DCXR Dicarbonyl and L-xylulose reductase, Macaca fascicularis

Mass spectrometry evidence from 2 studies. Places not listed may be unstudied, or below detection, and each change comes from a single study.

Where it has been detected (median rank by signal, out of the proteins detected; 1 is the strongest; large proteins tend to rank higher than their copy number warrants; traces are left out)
spinal cord — #940 of 5200 (1 study)
cerebral cortex — #1100 of 5300 (1 study)

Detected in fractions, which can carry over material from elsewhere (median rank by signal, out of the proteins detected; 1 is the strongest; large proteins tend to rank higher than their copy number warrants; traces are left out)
cerebral cortex, synaptosomes — #1300 of 7900 (1 study)